Title: Homo sapiens NUP54 (Nucleoporin p54) [Q7Z3B4] (entries 1 to 266 of 798)

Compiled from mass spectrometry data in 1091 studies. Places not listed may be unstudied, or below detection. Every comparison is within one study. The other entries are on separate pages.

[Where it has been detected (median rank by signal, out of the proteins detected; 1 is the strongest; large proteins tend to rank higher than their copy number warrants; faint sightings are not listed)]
cultured breast cell line  #430 of 6900 (1 study)
HLE-B3 cells  #420 of 4600 (1 study)
TIG-3 cells  #550 of 6700 (1 study)
head and neck squamous cell carcinoma tumor  #690 of 9200 (1 study)
myotubes  #510 of 4800 (1 study)
RCC4 cells  #610 of 6300 (1 study)
HMC3 cells  #700 of 8100 (2 studies, 380 to 1000)
Huh7 cells (Homo sapiens with MERS coronavirus)  #680 of 6900 (1 study)
pancreatic stroma  #610 of 5300 (1 study)
exocrine pancreas parenchyma  #660 of 5900 (1 study)
HBLAK cells  #440 of 2400 (1 study)
HFFF-TERT fibroblasts (Homo sapiens with human cytomegalovirus)  #690 of 5800 (1 study)
naive pluripotent stem cells  #640 of 4300 (1 study)
NCI-H660 cells  #950 of 9500 (1 study)
D283 Med cells  #960 of 9600 (1 study)
cancer cell lines  #860 of 6900 (2 studies, 840 to 880)
stem cell-derived cerebral organoids  #770 of 5600 (1 study)
testis  #640 of 3900 (2 studies, 560 to 720)
LM2 cells  #890 of 7400 (1 study)
HEK293T cells (Homo sapiens with Severe acute respiratory syndrome coronavirus 2)  #780 of 5200 (1 study)
iPSC-derived neuronal cells  #970 of 7600 (1 study)
1BR3-hTERT cells  #960 of 7400 (1 study)
NALM-6 cells  #1000 of 8100 (1 study)
iPSC-derived cardiac cells  #960 of 6800 (1 study)
OCI-Ly1 cells  #1000 of 7900 (1 study)
T-ALL cells  #1000 of 7500 (1 study)
MOLT-4 cells  #880 of 5600 (2 studies, 780 to 970)
MEL202 R625G-DEG cells  #1100 of 7900 (1 study)
giant cell tumor of bone cells  #1000 of 7000 (1 study)
THP-1 macrophages (Homo sapiens with Vaccinia virus)  #1000 of 7200 (1 study)
HFFF-TERT fibroblasts (Homo sapiens with Vaccinia virus)  #1000 of 6900 (2 studies, 890 to 1200)
HFFF-TERT fibroblasts  #1000 of 6900 (2 studies, 880 to 1200)
sperm  #640 of 2600 (9 studies, middle half 580 to 950)
Flp-In T-REx 293 cells  #1100 of 8300 (1 study)
mammary xenograft tumor (Homo sapiens with Mus musculus)  #1100 of 8100 (1 study)
embryonic stem cells  #1100 of 7100 (6 studies, 680 to 1600)
mesangial cells  #1100 of 6800 (1 study)
TEX cells  #1100 of 6800 (1 study)
lymphoma cell lines  #1300 of 9100 (1 study)
acute myeloid leukemia cells  #880 of 4300 (1 study)
fibroblasts (Homo sapiens with Human betaherpesvirus 5)  #1100 of 6900 (1 study)
VM-Cub-1 cells  #680 of 2400 (1 study)
neural stem cells  #1300 of 8400 (2 studies, 970 to 1600)
neural progenitor cells  #1100 of 6500 (4 studies, 940 to 1800)
LP-1 cells  #1300 of 8100 (1 study)
synovial membrane  #1200 of 7000 (1 study)
SaOS-2 cells  #1200 of 7000 (1 study)
Huh7 cells (Homo sapiens with SARS coronavirus)  #1100 of 6500 (1 study)
SEM cells  #1300 of 8100 (1 study)
fibroblasts (Homo sapiens with human cytomegalovirus)  #1200 of 6600 (1 study)
MCF7-TR cells  #830 of 3100 (1 study)
stem cell-derived cardiomyocyte aggregates  #940 of 4000 (1 study)
N/TERT-1 keratinocytes  #1200 of 6900 (1 study)
HK-2 cells (Homo sapiens with Severe acute respiratory syndrome coronavirus 2)  #990 of 4300 (1 study)
CD8+ CAR-T cells  #1200 of 6400 (1 study)
osteosarcoma cells  #1300 of 7100 (1 study)
HAP1 cells  #1300 of 7100 (11 studies, middle half 1000 to 1800)
RC-K8 cells  #1400 of 7800 (1 study)
HMy2.C1R cells  #1400 of 7700 (1 study)
iPSC-derived endothelial cells  #1300 of 6700 (1 study)
U-87 MG cells  #1400 of 7900 (2 studies, 1200 to 1600)
SU.86.86 cells  #1400 of 7900 (1 study)
Hs 578T cells  #1200 of 5600 (2 studies, 970 to 1400)
pleura  #1200 of 5500 (1 study)
HPAC cells  #1200 of 6100 (1 study)
OE19 cells  #900 of 3200 (1 study)
Hep3B2.1-7 cells  #1300 of 6600 (1 study)
OMM2.3 cells  #910 of 3300 (1 study)
T-REx-293 cells  #1300 of 7100 (2 studies, 1300 to 1400)
KM12 cells  #1200 of 5500 (2 studies, 1100 to 1300)
colon cancer cells  #1200 of 6100 (1 study)
HK-2 cells  #1100 of 4600 (2 studies, 1000 to 1100)
JJN-3 cells  #1500 of 8400 (1 study)
bone marrow mesenchymal stem cells  #1200 of 5500 (2 studies)
cholangiocytes  #1400 of 7500 (1 study)
induced pluripotent stem cells  #1400 of 7300 (17 studies, middle half 1100 to 1700)
Panc 10.05 cells  #1200 of 5500 (1 study)
ML-2 cells  #1200 of 5800 (1 study)
cancer-associated fibroblasts  #1300 of 6700 (2 studies, 990 to 1700)
trophectoderm-like cells  #1500 of 8600 (1 study)
PL-21 cells  #1200 of 5700 (1 study)
MDA-MB-231-LM2 cells  #1200 of 5600 (1 study)
EOL-1 cells  #1200 of 5900 (1 study)
H441 cells  #1400 of 7600 (3 studies, 1200 to 1700)
OPM-2 cells  #1500 of 8100 (1 study)
colorectal cancer organoids  #1300 of 6200 (3 studies, 640 to 1900)
PLB-985 cells  #1300 of 5900 (1 study)
peripheral blood mononuclear cells  #1300 of 6100 (4 studies, 1100 to 3100)
OKF6/TERT1 cells  #1100 of 4100 (1 study)
SW1990 cells  #1400 of 7000 (1 study)
SNU-C5 cells (Homo sapiens with Escherichia coli)  #1600 of 9100 (1 study)
NCI-H1568 cells  #1400 of 7200 (1 study)
KM12L4a cells  #1300 of 5600 (1 study)
iPSC-derived neural cells  #1500 of 8300 (1 study)
luminal progenitor cells  #1300 of 5800 (1 study)
SUM159PT cells  #1300 of 5600 (5 studies, 1100 to 2500)
HEL92.1.7 cells  #1300 of 5800 (1 study)
KBM-7 cells  #1500 of 7500 (1 study)
HL-60 cells  #1300 of 5400 (5 studies, 1000 to 2200)
HEK293 Flp-In cells  #1600 of 8400 (1 study)
pluripotent stem cells  #1300 of 5600 (1 study)
iPSC-derived cardiomyocyte differentiation culture  #1100 of 4400 (1 study)
Ewing sarcoma xenograft tumors (Homo sapiens with Mus musculus)  #1300 of 5600 (1 study)
SNU-C5 cells  #1600 of 8000 (1 study)
leukemic stem/progenitor cells  #1500 of 7800 (1 study)
mobilized peripheral blood CD34+ cells  #1600 of 8300 (1 study)
Flp-In 293 cells  #1500 of 7700 (1 study)
CD4+ CAR-T cells  #1300 of 5100 (1 study)
SET-2 cells  #1400 of 5900 (1 study)
Huh7 cells  #1500 of 7300 (10 studies, middle half 1200 to 1800)
THP-1 cells (Homo sapiens with Semliki Forest virus)  #1300 of 4900 (1 study)
293T cells (Homo sapiens with Severe acute respiratory syndrome coronavirus 2)  #1600 of 7600 (1 study)
PSN1 cells  #1700 of 8900 (1 study)
Mono-Mac-6 cells  #1400 of 6000 (1 study)
medulloblastoma tumor  #1600 of 8300 (1 study)
NCI-H929 cells  #1700 of 8500 (1 study)
trophoblast stem cells  #1300 of 5200 (2 studies, 760 to 1800)
iPS cells  #1100 of 3800 (4 studies, 950 to 2300)
medulloblastoma  #1600 of 7700 (2 studies)
SUP-T1 cells  #1000 of 3100 (1 study)
osteoblasts  #1600 of 7100 (1 study)
ME-1 cells  #1400 of 5800 (1 study)
COR-L24 cells  #1700 of 8500 (1 study)
aortic smooth muscle cells  #1400 of 5300 (1 study)
MM6 cells  #1400 of 5900 (1 study)
Jurkat cells  #1400 of 5900 (18 studies, middle half 1300 to 1700)
pancreatic duct-like organoids  #1400 of 5200 (2 studies, 930 to 1800)
KYSE-270 cells  #1700 of 8300 (1 study)
tumor pericytes  #1400 of 5600 (1 study)
KG-1a cells  #1500 of 6000 (1 study)
LS1034 cells  #1700 of 7900 (1 study)
1321N1 cells  #2000 of 11000 (1 study)
iPSC-derived midbrain progenitor cells  #1500 of 6700 (1 study)
KARPAS-45 cells  #1100 of 3400 (1 study)
CD4+ T cells  #1700 of 7700 (3 studies, 800 to 1700)
K562 cells  #1500 of 5900 (23 studies, middle half 1100 to 1800)
IMR-90 cells  #1600 of 7500 (1 study)
OCI-AML2 cells  #1400 of 5200 (2 studies, 1200 to 1600)
WaGa cells (Homo sapiens with Merkel cell polyomavirus)  #1200 of 4200 (1 study)
iPSC-derived podocytes  #1100 of 3400 (1 study)
iPSC-derived macrophages  #1600 of 7200 (2 studies, 1400 to 1800)
PeTa cells  #1200 of 3700 (1 study)
Merkel cell carcinoma xenograft tumor (Homo sapiens with Mus musculus)  #2000 of 11000 (1 study)
ovarian clear cell carcinoma cells  #1500 of 6100 (1 study)
MOLM-13 cells  #1400 of 4800 (4 studies, 1200 to 1900)
prostate cancer cells  #1800 of 8400 (2 studies, 1600 to 2000)
NP/inner annulus fibrosus  #610 of 990 (1 study)
hTERT RPE-1 cells  #1600 of 7100 (3 studies, 1600 to 1800)
Capan-2 cells  #1400 of 4900 (1 study)
AC16 cells (Homo sapiens with Severe acute respiratory syndrome coronavirus 2)  #1300 of 4400 (1 study)
HCT116 cells  #1400 of 5400 (32 studies, middle half 1400 to 1700)
U251 cells  #1400 of 5400 (3 studies, 1300 to 1500)
dermal microvascular endothelial cells  #1600 of 6700 (2 studies, 720 to 2500)
NB4 cells  #1400 of 4900 (2 studies, 1200 to 1600)
Huh7 cells (Homo sapiens with Severe acute respiratory syndrome coronavirus 2)  #1500 of 5900 (2 studies)
AML cells  #1500 of 5800 (4 studies, 600 to 1900)
SF188 cells  #1000 of 2800 (1 study)
glioblastoma cells  #1600 of 6400 (5 studies, 1300 to 3400)
N/TERT keratinocytes  #1400 of 4700 (1 study)
MV4-11 cells  #1600 of 6300 (6 studies, 1100 to 2400)
LOUCY cells  #1200 of 3600 (1 study)
PNT1A cells  #1400 of 5300 (1 study)
BT-20 cells  #1500 of 6000 (2 studies, 1200 to 1900)
dentate gyrus  #1400 of 4900 (1 study)
SNU-423 cells  #1600 of 6600 (1 study)
prostate tumor orthograft (Homo sapiens with Mus musculus)  #1100 of 3000 (1 study)
skin tumor  #1600 of 6500 (1 study)
HCT-15 cells  #1500 of 5900 (2 studies, 860 to 2200)
ERα-CALUX cells  #1400 of 4700 (1 study)
THP-1 cells  #1400 of 5000 (16 studies, middle half 1100 to 1900)
LNCaP cells  #1600 of 6000 (7 studies, 800 to 2000)
pericytes (Homo sapiens with Human immunodeficiency virus 1 with Severe acute respiratory syndrome coronavirus 2)  #1600 of 6500 (1 study)
pancreatic stellate cells  #1300 of 4200 (1 study)
HSMM-C3 cells  #1300 of 4100 (1 study)
HUVEC  #1600 of 6300 (6 studies, 1100 to 2600)
HEK293 cells  #1600 of 6000 (46 studies, middle half 1300 to 1900)
LS180 cells  #2100 of 11000 (1 study)
pericytes (Homo sapiens with Severe acute respiratory syndrome coronavirus 2)  #1600 of 6500 (1 study)
A-498 cells  #1500 of 5300 (2 studies, 1300 to 1700)
BT40 cells  #1400 of 4600 (1 study)
WM239A cells  #1700 of 7200 (1 study)
A2780 cells  #1600 of 6100 (4 studies, 1400 to 1700)
HepG2 cells  #1600 of 6200 (19 studies, middle half 1400 to 2100)
LUHMES cells  #1400 of 4700 (2 studies, 1300 to 1600)
coronary artery endothelial cells  #1400 of 4800 (2 studies, 880 to 2000)
HepAD38 cells  #1400 of 4400 (1 study)
CD4+CCR6+ T cells  #1500 of 5000 (1 study)
SD-1 cells  #1600 of 5700 (1 study)
lentoid bodies  #1900 of 8700 (1 study)
embryoid bodies  #1800 of 7200 (1 study)
MEG-01 cells  #1800 of 7300 (2 studies, 1000 to 2500)
SIG-M5 cells  #1600 of 5800 (1 study)
RKO cells  #1600 of 5600 (8 studies, middle half 1200 to 1700)
OCI-AML5 cells  #1600 of 5900 (1 study)
BxPC-3 cells  #1200 of 3400 (2 studies)
peripheral blood AML blasts  #1600 of 5500 (1 study)
telencephalic organoids  #1600 of 5900 (1 study)
ALL-SIL cells  #1200 of 3300 (1 study)
C-33 A cells  #780 of 1400 (1 study)
T cells  #1300 of 3900 (6 studies, 610 to 2200)
JeKo-1 cells  #1600 of 5500 (1 study)
urothelial tumoroids  #1300 of 3800 (1 study)
A549 cells (Homo sapiens with Human adenovirus C serotype 5)  #1600 of 5600 (1 study)
ARPE-19 cells  #1700 of 6600 (2 studies, 1600 to 1800)
gastric cancer cell lines  #1800 of 7500 (1 study)
iPSC-derived astrocytes (Homo sapiens with JC polyomavirus)  #1900 of 7600 (1 study)
CCRF-CEM cells  #1300 of 3600 (1 study)
SW480 cells  #1800 of 6900 (7 studies, 1200 to 2900)
P12-ICHIKAWA cells  #1200 of 3300 (1 study)
astrocytes (Homo sapiens with Human immunodeficiency virus 1 with Severe acute respiratory syndrome coronavirus 2)  #1600 of 5600 (1 study)
KG-1 cells  #1700 of 6000 (1 study)
iPSC-derived myoblasts  #1600 of 5700 (1 study)
NCI-H292 cells  #1700 of 6000 (1 study)
thymus  #1200 of 3100 (1 study)
TT cells  #2000 of 8100 (1 study)
KMS-34 cells  #1500 of 4700 (1 study)
RH36 cells  #1400 of 4300 (1 study)
A549-hACE2 cells (Homo sapiens with Severe acute respiratory syndrome coronavirus 2)  #1800 of 6700 (1 study)
GP2d cells  #1700 of 6200 (1 study)
breast cell lines  #1100 of 2300 (1 study)
brain endothelial cells  #2000 of 8500 (1 study)
hESC-derived organoids  #1800 of 7200 (1 study)
SKM-1 cells  #1700 of 6000 (1 study)
memory T cells  #1600 of 5500 (1 study)
Caco-2 cells (Homo sapiens with Severe acute respiratory syndrome coronavirus 2)  #1600 of 5100 (4 studies, 1400 to 2200)
fibroblasts  #1700 of 5700 (6 studies, 1400 to 2300)
pericytes  #1800 of 6500 (1 study)
low-grade serous ovarian carcinoma cell lines  #1600 of 5500 (1 study)
293T cells  #1600 of 5400 (2 studies)
neurons  #1700 of 5800 (1 study)
RS4;11 cells  #1700 of 5800 (1 study)
SH-SY5Y cells  #1900 of 7500 (12 studies, middle half 1500 to 2400)
NB1 cells  #2000 of 8300 (2 studies, 1800 to 2300)
urothelial cells  #1900 of 7500 (1 study)
HPB-ALL cells  #1300 of 3200 (1 study)
cardiac endothelial cells  #2000 of 8400 (1 study)
double-positive cells  #1700 of 5800 (1 study)
tumor  #1700 of 6200 (1 study)
JHOC-5 cells  #1800 of 6900 (2 studies)
melanoma  #1900 of 7400 (2 studies, 1500 to 2300)
NCI-H23 cells  #1700 of 6100 (2 studies, 1700 to 1800)
HFF-1 cells (Homo sapiens with Human betaherpesvirus 5)  #1600 of 5100 (1 study)
HaCaT cells  #1600 of 4900 (6 studies, 1000 to 2800)
cultured cancer cells  #2000 of 8300 (1 study)
A549-hACE2 cells  #1800 of 6700 (1 study)
MIA PaCa-2 cells  #1700 of 6100 (9 studies, middle half 1200 to 2000)
U2OS cells  #1600 of 5000 (19 studies, middle half 1200 to 1700)
MOLT-16 cells  #1300 of 3400 (1 study)
HEK293T cells  #1700 of 5500 (41 studies, middle half 1300 to 2100)
BT-474 cells  #1700 of 5800 (4 studies, 620 to 2800)
QBI-293 cells  #1900 of 7000 (1 study)
iPSC-derived microglia  #1800 of 6500 (3 studies, 1300 to 1900)
brain organoids (Homo sapiens with Oropouche virus)  #1600 of 5200 (1 study)
HPNE cells  #1600 of 4900 (1 study)
peripheral blood leukemia cells  #1700 of 5600 (3 studies, 1400 to 1800)
NCM460 cells  #830 of 1300 (1 study)
NT2 cells  #1800 of 6100 (2 studies, 1200 to 2300)
A375R cells  #1700 of 5600 (1 study)
bone marrow stromal stem cells  #1400 of 3700 (1 study)
pancreatic cancer cells  #1800 of 6300 (3 studies, 640 to 2400)
endothelial colony forming cells  #2100 of 8300 (1 study)
SK-N-SH cells (Homo sapiens with West Nile virus)  #1300 of 3200 (1 study)
SK-N-SH cells  #1300 of 3300 (1 study)
EGI-1 cells  #1700 of 5800 (1 study)
ovarian tumor  #2000 of 7300 (3 studies, 610 to 2600)
MCF10A cells  #1800 of 6300 (7 studies, 1400 to 2900)